Title: Eukaryotic translation initiation factor 6 (EIF6), Sus scrofa

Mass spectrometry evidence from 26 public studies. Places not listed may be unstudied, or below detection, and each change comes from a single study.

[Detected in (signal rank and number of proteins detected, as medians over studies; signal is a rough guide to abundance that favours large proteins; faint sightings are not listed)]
  fermented sausage (Sus scrofa with Lactococcus lactis) | #220 of 1900 (1 study)
  IPEC-J2 cells (Sus scrofa with Salmonella enterica) | #240 of 2100 (1 study)
  stomach fundus | #290 of 2400 (1 study)
  IPEC-J2 cells | #290 of 2000 (1 study)
  lung | #610 of 4600 (1 study)
  peripheral blood mononuclear cells | #500 of 2800 (1 study)
  cecum | #570 of 3500 (1 study)
  pancreas | #800 of 6000 (1 study)
  longissimus dorsi muscle | #750 of 5100 (1 study)
  small intestine submucosa | #440 of 1300 (1 study)
  liver | #750 of 3700 (2 studies, 510 to 1000)
  airway leukocytes | #730 of 2400 (1 study)
  lung | #1000 of 4200 (2 studies, 820 to 1200)
  lung lower lobe | #910 of 3200 (1 study)
  artery | #760 of 2100 (1 study)
  granulosa cells | #1100 of 4300 (1 study)
  lung upper lobe | #930 of 2900 (1 study)
  stomach pylorus | #970 of 3000 (1 study)
  sperm | #740 of 1800 (1 study)
  skeletal muscle | #1000 of 3000 (1 study)
  pituitary gland | #1600 of 6400 (1 study)
  sperm | #980 of 1700 (1 study)
  vocal fold | #1000 of 1600 (1 study)
  cerebral cortex | #1900 of 4600 (1 study)
  heart left ventricle | #1400 of 2400 (2 studies, 880 to 1800)
  left ventricle | #2000 of 5000 (1 study)
  left atrium | #2100 of 5200 (1 study)
  proximal colon | #1800 of 3500 (1 study)
  caudate nucleus | #2100 of 5100 (1 study)
  endometrium | #2200 of 5100 (1 study)
  right ventricle | #2200 of 5000 (1 study)
  right atrium | #2300 of 5200 (1 study)
  duodenum | #2100 of 3500 (1 study)
  anterior pituitary cells | #3600 of 6400 (1 study)

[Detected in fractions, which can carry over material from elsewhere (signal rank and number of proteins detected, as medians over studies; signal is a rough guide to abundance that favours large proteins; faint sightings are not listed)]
  small intestine, extracellular matrix | #140 of 700 (1 study)